**Smarca1 (SWI/SNF-related matrix-associated actin-dependent regulator of chromatin subfamily A member 1), Mus musculus [Q6PGB8]**

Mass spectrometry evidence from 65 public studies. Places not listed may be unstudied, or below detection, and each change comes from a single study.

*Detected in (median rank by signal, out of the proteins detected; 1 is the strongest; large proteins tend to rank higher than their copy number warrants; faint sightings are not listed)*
testis	no. 1100 of 7200 (3 studies, 960 to 2900)
Th17 cells	no. 880 of 3100 (1 study)
kidney glomerulus	no. 1600 of 8800 (1 study)
pancreatic epithelial cells	no. 1400 of 5400 (1 study)
embryo head	no. 1800 of 7400 (1 study)
T cells	no. 850 of 1600 (1 study)
colon (Mus musculus with Citrobacter rodentium)	no. 1700 of 4700 (1 study)
cortical GFP-negative cells	no. 1700 of 3900 (2 studies, 1200 to 2100)
ovary	no. 2500 of 6900 (2 studies, 1400 to 3600)
MIN6 cells	no. 3000 of 8300 (1 study)
anterior presomitic mesoderm	no. 2900 of 7500 (1 study)
cortical neurons (Mus musculus with West Nile virus)	no. 2400 of 4800 (1 study)
NIH-3T3 cells	no. 2600 of 5700 (1 study)
embryo	no. 2700 of 5700 (1 study)
retinal progenitor cells	no. 2400 of 4700 (1 study)
primary neurons	no. 3400 of 9200 (1 study)
quadriceps muscle	no. 2300 of 4000 (1 study)
granulosa cells	no. 2100 of 3200 (1 study)
somites	no. 3200 of 7500 (1 study)
mini-oocytes	no. 3000 of 6000 (1 study)
cortical neurons	no. 3100 of 6000 (3 studies, 2400 to 4000)
head	no. 3100 of 5800 (1 study)
posterior presomitic mesoderm	no. 3500 of 7400 (1 study)
embryonic stem cells	no. 3000 of 4900 (10 studies, middle half 2500 to 3200)
cardiac outflow tract	no. 3500 of 6200 (1 study)
fibroblasts	no. 4100 of 7900 (1 study)
brain	no. 4200 of 7900 (4 studies, 2300 to 5200)
hypothalamus	no. 3800 of 6600 (2 studies, 2900 to 4700)
striatum	no. 4300 of 8300 (2 studies, 3800 to 4900)
hippocampus	no. 4300 of 7300 (3 studies, 3800 to 4600)
gastruloids	no. 3800 of 5500 (1 study)
cerebral cortex	no. 4500 of 7100 (2 studies, 4300 to 4800)
glomeruli	no. 6300 of 9700 (1 study)

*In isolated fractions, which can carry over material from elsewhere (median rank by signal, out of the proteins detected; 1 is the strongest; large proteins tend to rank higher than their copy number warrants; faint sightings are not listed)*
forebrain excitatory neurons, nucleus	no. 280 of 2100 (1 study)
embryonic stem cells, chromatin	no. 560 of 6100 (2 studies, 390 to 720)
striatum, synaptic membranes	no. 400 of 3000 (1 study)
embryonic stem cells, nucleus	no. 850 of 3100 (1 study)
prefrontal cortex, synaptic membranes	no. 880 of 3100 (1 study)

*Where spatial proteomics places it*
nuclear chromatin	E14TG2a cells
chromatin	E14TG2a cells

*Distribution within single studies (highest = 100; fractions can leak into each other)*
cerebellum 100, hippocampus 44, cerebral cortex 37
fractions of neural stem cells: nucleus 100, whole 17, cytosol 7

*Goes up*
48 h of epiblast-like cell induction vs untreated, in mouse embryonic stem cells (E14TG2a) differentiated towards epiblast-like cells: 3.1-fold (n=4)
72 h of epiblast-like cell induction vs untreated, in mouse embryonic stem cells (E14TG2a) differentiated towards epiblast-like cells: 4.9-fold (n=4)
serum/LIF steady state vs 2iL ground state, in mouse E14Tg2a embryonic stem cells: quantified only in SL steady state (n=3)
72 h vs 0 h, in mouse embryonic stem cell-derived gastruloids: 1.8-fold (n=3)
96 h vs 0 h, in mouse embryonic stem cell-derived gastruloids: 2.4-fold (n=3)
120 h vs 0 h, in mouse embryonic stem cell-derived gastruloids: 2.6-fold (n=3)
48 h vs 0 h, in mouse embryonic stem cell-derived gastruloids: 1.8-fold (n=3)
P0 vs E17, in neocortex lysate of CD-1 mice: 1.5-fold (n=3)

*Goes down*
4 weeks vs 1 week of age, in brain of C57BL/6J mice: 2.3-fold (n=9)
2i + LIF medium vs serum + LIF medium, in 46C mouse embryonic stem cells: 2.8-fold (n=2)

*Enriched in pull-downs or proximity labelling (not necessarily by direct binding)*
EdU pulse vs DMSO control, harvested immediately, in streptavidin pull-downs of EdU-labelled DNA-bound proteins from murine polyomavirus-infected C57 mouse embryonic fibroblasts: quantified only in Pulse EdU (n=5)
Mta2-GFP pull-down vs untagged control pull-down, both after Mbd3 deletion, in anti-GFP pull-downs from nuclear extracts of mouse E14 embryonic stem cells: quantified only in Mta2 bait Mbd3 deleted (n=3, technical repeats)
flow-sorted mitotic chromosomes vs mitotic lysate pellet, in mitotic lysate pellet of metaphase-arrested mouse E14Tg2a embryonic stem cells: 6.1-fold (n=3)

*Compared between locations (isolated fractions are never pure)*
Lgr5-high cells vs Lgr5-low cells, in Mus musculus: 2.5-fold higher (n=12)
nucleus vs whole cell input, in mouse neural stem cells: 5.9-fold higher (n=4)
nucleus vs cytosol, in mouse neural stem cells: 14-fold higher (n=4)

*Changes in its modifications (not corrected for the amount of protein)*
S120 and/or S123 phosphorylation (Q6PGB8): HBSS starvation (1 h) vs fed DMEM, in ULK1-re-expressing cells, in ULK1/ULK2 double knockout mouse embryonic fibroblasts: 4.1-fold lower (n=5)
S123 phosphorylation (Q6PGB8): 72 h of epiblast-like cell induction vs untreated, in mouse embryonic stem cells (E14TG2a) differentiated towards epiblast-like cells: 4-fold higher (n=4)
T106 phosphorylation (Q6PGB8): 4OHT induction of cRAF-ErT2 (2 h) vs non-induced, both with DMSO, in Erk1-knockout, Erk2-null mouse embryonic stem cells expressing analogue-sensitive Erk2 Q103A and inducible cRAF-ErT2: 2.1-fold higher (n=3)
T106 phosphorylation (Q6PGB8): 1-NM-PP1 vs DMSO pretreatment, both with 4OHT induction, in Erk1-knockout, Erk2-null mouse embryonic stem cells expressing analogue-sensitive Erk2 Q103A and inducible cRAF-ErT2: 1.9-fold lower (n=3)